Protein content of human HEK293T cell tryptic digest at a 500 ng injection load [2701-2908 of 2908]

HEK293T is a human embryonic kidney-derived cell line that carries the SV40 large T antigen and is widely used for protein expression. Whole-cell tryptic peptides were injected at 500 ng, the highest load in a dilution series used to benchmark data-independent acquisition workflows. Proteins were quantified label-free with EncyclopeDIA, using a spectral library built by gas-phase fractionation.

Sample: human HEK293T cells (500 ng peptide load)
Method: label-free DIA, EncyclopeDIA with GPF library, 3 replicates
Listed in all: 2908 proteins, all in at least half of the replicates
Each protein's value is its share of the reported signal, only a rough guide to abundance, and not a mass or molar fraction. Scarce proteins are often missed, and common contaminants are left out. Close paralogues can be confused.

| symbol | protein id | description | share (ppm) |
| --- | --- | --- | --- |
| ARFGAP3 | Q9NP61 | ADP-ribosylation factor GTPase-activating protein 3 | 11 |
| NADSYN1 | Q6IA69 | Glutamine-dependent NAD(+) synthetase | 11 |
| BCL9 | O00512 | B-cell CLL/lymphoma 9 protein | 11 |
| LCMT2 | O60294 | tRNA wybutosine-synthesizing protein 4 | 11 |
| GTF2E2 | P29084 | Transcription initiation factor IIE subunit beta | 11 |
| PDE5A | O76074 | cGMP-specific 3',5'-cyclic phosphodiesterase | 11 |
| NOC3L | Q8WTT2 | Nucleolar complex protein 3 homolog | 11 |
| RFX1 | P22670 | MHC class II regulatory factor RFX1 | 11 |
| NSD1 | Q96L73 | Histone-lysine N-methyltransferase, H3 lysine-36 specific | 11 |
| YWHAE | P62258 | 14-3-3 protein epsilon | 11 |
| COG2 | Q14746 | Conserved oligomeric Golgi complex subunit 2 | 11 |
| OSBPL6 | Q9BZF3 | Oxysterol-binding protein-related protein 6 | 11 |
| NSUN6 | Q8TEA1 | tRNA (cytosine(72)-C(5))-methyltransferase NSUN6 | 11 |
| CLYBL | Q8N0X4 | Citramalyl-CoA lyase, mitochondrial | 10 |
| PMPCA | Q10713 | Mitochondrial-processing peptidase subunit alpha | 10 |
| CNOT4 | O95628 | CCR4-NOT transcription complex subunit 4 | 10 |
| KIF7 | Q2M1P5 | Kinesin-like protein KIF7 | 10 |
| NEK3 | P51956 | Serine/threonine-protein kinase Nek3 | 10 |
| TAF7 | Q15545 | Transcription initiation factor TFIID subunit 7 | 10 |
| MEN1 | O00255 | Menin | 10 |
| MAP4K3 | Q8IVH8 | Mitogen-activated protein kinase kinase kinase kinase 3 | 10 |
| LRSAM1 | Q6UWE0 | E3 ubiquitin-protein ligase LRSAM1 | 10 |
| TLE5 | Q08117 | TLE family member 5 | 10 |
| TTC7B | Q86TV6 | Tetratricopeptide repeat protein 7B | 10 |
| RAPH1 | Q70E73 | Ras-associated and pleckstrin homology domains-containing protein 1 | 9.9 |
| KIF21A | Q7Z4S6 | Kinesin-like protein KIF21A | 9.9 |
| ULK3 | Q6PHR2 | Serine/threonine-protein kinase ULK3 | 9.8 |
| ECH1 | Q13011 | Delta(3,5)-Delta(2,4)-dienoyl-CoA isomerase, mitochondrial | 9.8 |
| GATC | O43716 | Glutamyl-tRNA(Gln) amidotransferase subunit C, mitochondrial | 9.8 |
| LRRC8A | Q8IWT6 | Volume-regulated anion channel subunit LRRC8A | 9.6 |
| DEF6 | Q9H4E7 | Differentially expressed in FDCP 6 homolog | 9.6 |
| FAM8A1 | Q9UBU6 | Protein FAM8A1 | 9.6 |
| PLCL2 | Q9UPR0 | Inactive phospholipase C-like protein 2 | 9.6 |
| DOCK1 | Q14185 | Dedicator of cytokinesis protein 1 | 9.6 |
| OXR1 | Q8N573 | Oxidation resistance protein 1 | 9.4 |
| ANK2 | Q01484 | Ankyrin-2 | 9.4 |
| RAD51C | O43502 | DNA repair protein RAD51 homolog 3 | 9.4 |
| FLAD1 | Q8NFF5 | FAD synthase | 9.2 |
| SDK2 | Q58EX2 | Protein sidekick-2 | 9.2 |
| NAGK | Q9UJ70 | N-acetyl-D-glucosamine kinase | 9 |
| NEPRO | Q6NW34 | Nucleolus and neural progenitor protein | 9 |
| FECH | P22830 | Ferrochelatase, mitochondrial | 9 |
| KIF5C | O60282 | Kinesin heavy chain isoform 5C | 9 |
| SNX30 | Q5VWJ9 | Sorting nexin-30 | 8.9 |
| FNDC3B | Q53EP0 | Fibronectin type III domain-containing protein 3B | 8.9 |
| FARP2 | O94887 | FERM, ARHGEF and pleckstrin domain-containing protein 2 | 8.8 |
| RMND1 | Q9NWS8 | Required for meiotic nuclear division protein 1 homolog | 8.8 |
| ELK1 | P19419 | ETS domain-containing protein Elk-1 | 8.8 |
| ZNF143 | P52747 | Zinc finger protein 143 | 8.7 |
| DIS3L | Q8TF46 | DIS3-like exonuclease 1 | 8.7 |
| TGS1 | Q96RS0 | Trimethylguanosine synthase | 8.7 |
| ANKS1A | Q92625 | Ankyrin repeat and SAM domain-containing protein 1A | 8.6 |
| KTI12 | Q96EK9 | Protein KTI12 homolog | 8.6 |
| FGD1 | P98174 | FYVE, RhoGEF and PH domain-containing protein 1 | 8.6 |
| CCDC186 | Q7Z3E2 | Coiled-coil domain-containing protein 186 | 8.5 |
| ANKRD46 | Q86W74 | Ankyrin repeat domain-containing protein 46 | 8.5 |
| TRIM32 | Q13049 | E3 ubiquitin-protein ligase TRIM32 | 8.5 |
| KIAA0586 | Q9BVV6 | Protein TALPID3 | 8.4 |
| ELP2 | Q6IA86 | Elongator complex protein 2 | 8.3 |
| RALGAPB | Q86X10 | Ral GTPase-activating protein subunit beta | 8.2 |
| RAB9A | P51151 | Ras-related protein Rab-9A | 8.2 |
| CWF19L2 | Q2TBE0 | CWF19-like protein 2 | 8.1 |
| SP4 | Q02446 | Transcription factor Sp4 | 8.1 |
| NLRX1 | Q86UT6 | NLR family member X1 | 8.1 |
| PDP1 | Q9P0J1 | [Pyruvate dehydrogenase [acetyl-transferring]]-phosphatase 1, mitochondrial | 8 |
| NAV1 | Q8NEY1 | Neuron navigator 1 | 8 |
| GIT1 | Q9Y2X7 | ARF GTPase-activating protein GIT1 | 8 |
| FASTKD5 | Q7L8L6 | FAST kinase domain-containing protein 5, mitochondrial | 8 |
| BOLA1 | Q9Y3E2 | BolA-like protein 1 | 8 |
| INTS8 | Q75QN2 | Integrator complex subunit 8 | 7.8 |
| SPG7 | Q9UQ90 | Mitochondrial inner membrane m-AAA protease component paraplegin | 7.8 |
| SLC4A7 | Q9Y6M7 | Sodium bicarbonate cotransporter 3 | 7.7 |
| PCCA | P05165 | Propionyl-CoA carboxylase alpha chain, mitochondrial | 7.7 |
| VPS13C | Q709C8 | Intermembrane lipid transfer protein VPS13C | 7.6 |
| KAT6A | Q92794 | Histone acetyltransferase KAT6A | 7.5 |
| KPNA5 | O15131 | Importin subunit alpha-6 | 7.4 |
| EIF2AK4 | Q9P2K8 | eIF-2-alpha kinase GCN2 | 7.3 |
| SOWAHC | Q53LP3 | Ankyrin repeat domain-containing protein SOWAHC | 7.3 |
| MCM10 | Q7L590 | Protein MCM10 homolog | 7.2 |
| RANGRF | Q9HD47 | Ran guanine nucleotide release factor | 7.2 |
| VPS39 | Q96JC1 | Vam6/Vps39-like protein | 7.2 |
| POLA2 | Q14181 | DNA polymerase alpha subunit B | 7.2 |
| ZMYM3 | Q14202 | Zinc finger MYM-type protein 3 | 7.1 |
| DSN1 | Q9H410 | Kinetochore-associated protein DSN1 homolog | 7.1 |
| EPHA7 | Q15375 | Ephrin type-A receptor 7 | 7.1 |
| CCNT1 | O60563 | Cyclin-T1 | 7.1 |
| ISOC1 | Q96CN7 | Isochorismatase domain-containing protein 1 | 7 |
| NEDD1 | Q8NHV4 | Protein NEDD1 | 7 |
| AKAP11 | Q9UKA4 | A-kinase anchor protein 11 | 7 |
| MYO18A | Q92614 | Unconventional myosin-XVIIIa | 6.9 |
| RBBP5 | Q15291 | Retinoblastoma-binding protein 5 | 6.9 |
| TAB1 | Q15750 | TGF-beta-activated kinase 1 and MAP3K7-binding protein 1 | 6.8 |
| PDK2 | Q15119 | [Pyruvate dehydrogenase (acetyl-transferring)] kinase isozyme 2, mitochondrial | 6.8 |
| MYO1E | Q12965 | Unconventional myosin-Ie | 6.8 |
| ATP6V1E1 | P36543 | V-type proton ATPase subunit E 1 | 6.7 |
| INTS6 | Q9UL03 | Integrator complex subunit 6 | 6.7 |
| UHRF2 | Q96PU4 | E3 ubiquitin-protein ligase UHRF2 | 6.7 |
| CDH2 | P19022 | Cadherin-2 | 6.6 |
| CTNNA2 | P26232 | Catenin alpha-2 | 6.5 |
| HECTD4 | Q9Y4D8 | Probable E3 ubiquitin-protein ligase HECTD4 | 6.5 |
| LAMA5 | O15230 | Laminin subunit alpha-5 | 6.4 |
| SPG11 | Q96JI7 | Spatacsin | 6.3 |
| VEZT | Q9HBM0 | Vezatin | 6.3 |
| DHRS1 | Q96LJ7 | Dehydrogenase/reductase SDR family member 1 | 6.3 |
| VRK2 | Q86Y07 | Serine/threonine-protein kinase VRK2 | 6.2 |
| CRYBG3 | Q68DQ2 | Very large A-kinase anchor protein | 6.2 |
| PTPRF | P10586 | Receptor-type tyrosine-protein phosphatase F | 6.2 |
| CARMIL1 | Q5VZK9 | F-actin-uncapping protein LRRC16A | 6.1 |
| UTP20 | O75691 | Small subunit processome component 20 homolog | 6.1 |
| TESC | Q96BS2 | Calcineurin B homologous protein 3 | 6 |
| MKNK1 | Q9BUB5 | MAP kinase-interacting serine/threonine-protein kinase 1 | 6 |
| KEAP1 | Q14145 | Kelch-like ECH-associated protein 1 | 6 |
| PHLDB3 | Q6NSJ2 | Pleckstrin homology-like domain family B member 3 | 5.9 |
| FAM83H | Q6ZRV2 | Protein FAM83H | 5.8 |
| GK/GK3 | P32189 | Glycerol kinase | 5.7 |
| WNK3 | Q9BYP7 | Serine/threonine-protein kinase WNK3 | 5.7 |
| MUS81 | Q96NY9 | Structure-specific endonuclease subunit MUS81 | 5.5 |
| KDM3A | Q9Y4C1 | Lysine-specific demethylase 3A | 5.5 |
| RELCH | Q9P260 | RAB11-binding protein RELCH | 5.5 |
| APP | P05067 | Amyloid-beta precursor protein | 5.4 |
| MPP2 | Q14168 | MAGUK p55 subfamily member 2 | 5.4 |
| MRPS27 | Q92552 | Small ribosomal subunit protein mS27 | 5.4 |
| KIF20B | Q96Q89 | Kinesin-like protein KIF20B | 5.4 |
| PDE4DIP | Q5VU43 | Myomegalin | 5.4 |
| PRKCA | P17252 | Protein kinase C alpha type | 5.3 |
| METTL15 | A6NJ78 | 12S rRNA N(4)-cytidine methyltransferase METTL15 | 5.3 |
| PLEKHF2 | Q9H8W4 | Pleckstrin homology domain-containing family F member 2 | 5.3 |
| TMEM192 | Q8IY95 | Transmembrane protein 192 | 5.3 |
| MYO5A | Q9Y4I1 | Unconventional myosin-Va | 5.1 |
| PHKA1 | P46020 | Phosphorylase b kinase regulatory subunit alpha, skeletal muscle isoform | 5.1 |
| THADA | Q6YHU6 | tRNA (32-2'-O)-methyltransferase regulator THADA | 5.1 |
| MTG1 | Q9BT17 | Mitochondrial ribosome-associated GTPase 1 | 4.9 |
| RBM22 | Q9NW64 | Pre-mRNA-splicing factor RBM22 | 4.9 |
| HERC1 | Q15751 | Probable E3 ubiquitin-protein ligase HERC1 | 4.8 |
| PHF12 | Q96QT6 | PHD finger protein 12 | 4.8 |
| UBP1 | Q9NZI7 | Upstream-binding protein 1 | 4.8 |
| SEL1L | Q9UBV2 | Protein sel-1 homolog 1 | 4.8 |
| EPHB2 | P29323 | Ephrin type-B receptor 2 | 4.7 |
| DDX28 | Q9NUL7 | Probable ATP-dependent RNA helicase DDX28 | 4.7 |
| PASK | Q96RG2 | PAS domain-containing serine/threonine-protein kinase | 4.6 |
| FPGT | O14772 | Fucose-1-phosphate guanylyltransferase | 4.6 |
| CNN2 | Q99439 | Calponin-2 | 4.6 |
| EZH2 | Q15910 | Histone-lysine N-methyltransferase EZH2 | 4.5 |
| ANTXR1 | Q9H6X2 | Anthrax toxin receptor 1 | 4.5 |
| SYNJ1 | O43426 | Synaptojanin-1 | 4.5 |
| POLR3H | Q9Y535 | DNA-directed RNA polymerase III subunit RPC8 | 4.5 |
| DDB2 | Q92466 | DNA damage-binding protein 2 | 4.4 |
| RAI1 | Q7Z5J4 | Retinoic acid-induced protein 1 | 4.4 |
| GIGYF1 | O75420 | GRB10-interacting GYF protein 1 | 4.2 |
| SIPA1L1 | O43166 | Signal-induced proliferation-associated 1-like protein 1 | 4.2 |
| DNA2 | P51530 | DNA replication ATP-dependent helicase/nuclease DNA2 | 4.2 |
| PDPR | Q8NCN5 | Pyruvate dehydrogenase phosphatase regulatory subunit, mitochondrial | 4 |
| LRCH2 | Q5VUJ6 | Leucine-rich repeat and calponin homology domain-containing protein 2 | 3.9 |
| C2CD5 | Q86YS7 | C2 domain-containing protein 5 | 3.9 |
| APC | P25054 | Adenomatous polyposis coli protein | 3.6 |
| PEX5 | P50542 | Peroxisomal targeting signal 1 receptor | 3.5 |
| SDF2 | Q99470 | Stromal cell-derived factor 2 | 3.5 |
| PRR14L | Q5THK1 | Protein PRR14L | 3.3 |
| PPFIA3 | O75145 | Liprin-alpha-3 | 3.3 |
| WDR35 | Q9P2L0 | WD repeat-containing protein 35 | 3.2 |
| ARHGEF40 | Q8TER5 | Rho guanine nucleotide exchange factor 40 | 3.2 |
| APAF1 | O14727 | Apoptotic protease-activating factor 1 | 3.1 |
| DICER1 | Q9UPY3 | Endoribonuclease Dicer | 3.1 |
| HOMER2 | Q9NSB8 | Homer protein homolog 2 | 3.1 |
| RNF169 | Q8NCN4 | E3 ubiquitin-protein ligase RNF169 | 3 |
| MRTFA | Q969V6 | Myocardin-related transcription factor A | 3 |
| CEP135 | Q66GS9 | Centrosomal protein of 135 kDa | 3 |
| BCORL1 | Q5H9F3 | BCL-6 corepressor-like protein 1 | 2.9 |
| KIN | O60870 | DNA/RNA-binding protein KIN17 | 2.9 |
| DIAPH3 | Q9NSV4 | Protein diaphanous homolog 3 | 2.8 |
| PIGS | Q96S52 | GPI-anchor transamidase component PIGS | 2.8 |
| PHRF1 | Q9P1Y6 | PHD and RING finger domain-containing protein 1 | 2.7 |
| FOXJ3 | Q9UPW0 | Forkhead box protein J3 | 2.6 |
| SZT2 | Q5T011 | KICSTOR complex protein SZT2 | 2.6 |
| PCIF1 | Q9H4Z3 | mRNA (2'-O-methyladenosine-N(6)-)-methyltransferase | 2.6 |
| ATE1 | O95260 | Arginyl-tRNA--protein transferase 1 | 2.5 |
| RSRC1 | Q96IZ7 | Serine/Arginine-related protein 53 | 2.4 |
| BRD1 | O95696 | Bromodomain-containing protein 1 | 2.4 |
| COQ8B | Q96D53 | Atypical kinase COQ8B, mitochondrial | 2.3 |
| MTMR1 | Q13613 | Phosphatidylinositol-3-phosphate phosphatase MTMR1 | 2.1 |
| ANKRD13A | Q8IZ07 | Ankyrin repeat domain-containing protein 13A | 2 |
| KDM2A | Q9Y2K7 | Lysine-specific demethylase 2A | 2 |
| YJU2 | Q9BW85 | Splicing factor YJU2 | 2 |
| ZKSCAN4 | Q969J2 | Zinc finger protein with KRAB and SCAN domains 4 | 1.9 |
| ATP8A1 | Q9Y2Q0 | Phospholipid-transporting ATPase IA | 1.9 |
| CALCOCO2 | Q13137 | Calcium-binding and coiled-coil domain-containing protein 2 | 1.9 |
| PTPN18 | Q99952 | Tyrosine-protein phosphatase non-receptor type 18 | 1.8 |
| TOP3B | O95985 | DNA topoisomerase 3-beta-1 | 1.7 |
| FAM171A2 | A8MVW0 | Protein FAM171A2 | 1.5 |
| IBTK | Q9P2D0 | Inhibitor of Bruton tyrosine kinase | 1.5 |
| TDRD3 | Q9H7E2 | Tudor domain-containing protein 3 | 1.4 |
| SPHK2 | Q9NRA0 | Sphingosine kinase 2 | 1.4 |
| UBR2 | Q8IWV8 | E3 ubiquitin-protein ligase UBR2 | 1.4 |
| CASK | O14936 | Peripheral plasma membrane protein CASK | 1.1 |
| POLR1F | Q3B726 | DNA-directed RNA polymerase I subunit RPA43 | 1.1 |
| DNAJC16 | Q9Y2G8 | DnaJ homolog subfamily C member 16 | 1 |
| ARHGEF10 | O15013 | Rho guanine nucleotide exchange factor 10 | 0.86 |
| NGEF | Q8N5V2 | Ephexin-1 | 0.85 |
| CDK13 | Q14004 | Cyclin-dependent kinase 13 | 0.81 |
| FYCO1 | Q9BQS8 | FYVE and coiled-coil domain-containing protein 1 | 0.67 |
| CASKIN2 | Q8WXE0 | Caskin-2 | 0.66 |
| SERPINB9 | P50453 | Serpin B9 | 0.56 |
| ZNF516 | Q92618 | Zinc finger protein 516 | 0.53 |
| WWC2 | Q6AWC2 | Protein WWC2 | 0.38 |
| MAEA | Q7L5Y9 | E3 ubiquitin-protein transferase MAEA | 0.3 |
| NCBP3 | Q53F19 | Nuclear cap-binding protein subunit 3 | 0.27 |
| MED1 | Q15648 | Mediator of RNA polymerase II transcription subunit 1 | 0.21 |
| TBC1D20 | Q96BZ9 | TBC1 domain family member 20 | 0.19 |